# AKAP9, A-kinase anchoring protein 9 in Cavia porcellus

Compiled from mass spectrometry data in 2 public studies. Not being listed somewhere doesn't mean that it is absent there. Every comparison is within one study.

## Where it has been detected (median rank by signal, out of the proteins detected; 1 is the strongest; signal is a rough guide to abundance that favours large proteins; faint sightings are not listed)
- retina: #210 of 6600 (1 study)
- sclera: #4100 of 6100 (1 study)
- choroid: #4600 of 6700 (1 study)

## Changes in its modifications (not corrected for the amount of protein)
- S1797 phosphorylation (XP_023423032.1): left ventricle free wall of guinea pig hearts; aortic constriction plus isoproterenol heart failure vs sham control: 1.8-fold higher (n=4)